## SH3-domain kinase-binding protein 1 (sh3kbp1), Danio rerio

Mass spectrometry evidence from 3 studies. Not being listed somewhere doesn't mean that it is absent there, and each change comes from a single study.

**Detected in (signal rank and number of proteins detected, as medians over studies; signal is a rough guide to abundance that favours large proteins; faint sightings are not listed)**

- larval trunk | no. 2800 of 5700 (1 study)
- liver | no. 2800 of 5200 (1 study)
- larva | no. 4100 of 6000 (1 study)